Mthfd2l, Bifunctional methylenetetrahydrofolate dehydrogenase/cyclohydrolase 2, mitochondrial, Rattus norvegicus

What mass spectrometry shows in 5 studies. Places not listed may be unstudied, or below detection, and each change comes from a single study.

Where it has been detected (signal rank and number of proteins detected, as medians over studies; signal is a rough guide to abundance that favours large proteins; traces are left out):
  INS-1 832/13 cells	no. 2100 of 3200 (1 study)
  heart	no. 3900 of 6700 (1 study)
  neurointermediate lobe of pituitary	no. 4400 of 7300 (2 studies, 4300 to 4400)

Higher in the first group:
  angiotumoroids of primary rat breast tumor cells co-cultured with adipose-derived microvascular fragments in low-attachment culture vs spheroids of rat adipose-derived microvascular fragments grown in low-attachment culture; angiotumoroid (tumor cells plus microvascular fragments) vs microvascular fragment spheroid: 4.1× (n=4)